# VHR2 – Transcription factor VHR2 in Saccharomyces cerevisiae [P40041]

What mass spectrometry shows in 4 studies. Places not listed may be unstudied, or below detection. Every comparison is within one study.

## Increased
* clarified lysate of Saccharomyces cerevisiae BY4742 cells from log-phase culture | desiccated and rehydrated soluble fraction vs total lysate | 1.8× (n=3)

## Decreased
* soluble fraction of Saccharomyces cerevisiae cultures | 42 °C for 30 min then recovery at 25 °C vs 25 °C | 3.3× (n=3)
* chromatin fraction of alpha-factor G1-arrested Saccharomyces cerevisiae cells | Zeocin vs untreated, in wild-type cells | 2.7× (n=3)

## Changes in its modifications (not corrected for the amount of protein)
* T445 phosphorylation (P40041): Saccharomyces cerevisiae wild-type cells grown in synthetic dextrose complete medium | nitrogen starvation vs exponential growth, wild type | 9.5× lower (n=6)